Vitis vinifera UBC core domain-containing protein (VIT_19s0014g01460)

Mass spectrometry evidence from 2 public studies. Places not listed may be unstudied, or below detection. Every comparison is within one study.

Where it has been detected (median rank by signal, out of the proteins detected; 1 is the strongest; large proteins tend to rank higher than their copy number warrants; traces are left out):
  leaf petiole	no. 2000 of 3900 (1 study)
  leaf petiole (Vitis vinifera with Grapevine red blotch virus)	no. 2100 of 4000 (1 study)

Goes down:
  veraison vs pre-veraison — berry mesocarp of Niagara Rosada grapevine — 1.5x (n=3)